== Intracellular metabolite changes in human BT-474 breast cancer cells treated with the fatty acid synthase inhibitor C75 ==

C75 is a synthetic compound widely used as an inhibitor of fatty acid synthase (FASN), the enzyme that builds palmitate from acetyl-CoA and malonyl-CoA. It is also reported to act on other targets, including carnitine palmitoyltransferase 1. The study found that the effects of some commonly used FASN inhibitors do not match the metabolic signature of FASN inhibition, which includes accumulation of malonate, succinate, malonyl-CoA and succinyl-CoA. BT-474 breast cancer cells were exposed to 100 µM C75 or the DMSO vehicle for 24 h, and cell extracts were analysed with a targeted positive-ion HILIC tandem mass spectrometry panel.

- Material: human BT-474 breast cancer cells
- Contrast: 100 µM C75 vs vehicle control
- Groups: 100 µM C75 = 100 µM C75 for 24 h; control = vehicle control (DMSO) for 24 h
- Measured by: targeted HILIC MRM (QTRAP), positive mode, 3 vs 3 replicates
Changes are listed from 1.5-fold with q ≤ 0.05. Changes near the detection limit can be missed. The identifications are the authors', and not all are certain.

Of 39 compounds tested, 2 were higher and none lower in “100 µM C75” than in “control”.

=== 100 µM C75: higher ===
- Biotin | 2x, 3/3 agree, q=0.0006
- Pantothenic acid | 1.6x, 3/3 agree, q=0.002

Both compounds that rise are B vitamins tied to the fatty acid synthesis route: biotin is the cofactor of acetyl-CoA carboxylase, which makes malonyl-CoA, and pantothenic acid is the precursor of coenzyme A. Only a few dozen targeted compounds were measured in this panel.